**CHLRE_12g535950v5 (Uncharacterized protein), Chlamydomonas reinhardtii**

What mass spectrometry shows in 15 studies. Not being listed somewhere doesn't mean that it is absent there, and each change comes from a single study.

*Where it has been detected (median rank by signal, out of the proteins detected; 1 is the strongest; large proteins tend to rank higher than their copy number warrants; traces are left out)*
- cultured cells — rank 320 of 2600 (12 studies, middle half 250 to 400)

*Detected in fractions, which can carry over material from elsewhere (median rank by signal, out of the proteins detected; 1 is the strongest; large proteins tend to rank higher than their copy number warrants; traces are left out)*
- cultured cells, thylakoid membranes — rank 80 of 1300 (1 study)
- cultured cells, membranes — rank 160 of 1800 (1 study)
- cultured cells, thylakoids — rank 240 of 2200 (1 study)